## MPST, Sulfurtransferase, Equus caballus

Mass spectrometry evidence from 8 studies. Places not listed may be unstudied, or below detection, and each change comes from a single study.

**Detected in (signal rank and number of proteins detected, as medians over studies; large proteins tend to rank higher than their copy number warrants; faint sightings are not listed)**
right ventricle [rank 500 of 4600 (1 study)]
left ventricle [rank 520 of 3600 (2 studies, 450 to 580)]
right atrium [rank 710 of 3900 (2 studies, 520 to 890)]
uterine fluid [rank 220 of 360 (1 study)]
left atrium [rank 840 of 3100 (3 studies, 580 to 850)]
articular cartilage [rank 840 of 3000 (1 study)]
deep digital flexor tendon [rank 1200 of 3900 (1 study)]
superficial digital flexor tendon [rank 1400 of 4600 (1 study)]
common digital extensor tendon [rank 1400 of 3800 (1 study)]
myofibroblasts [rank 1300 of 3200 (1 study)]
endometrium [rank 1200 of 2000 (1 study)]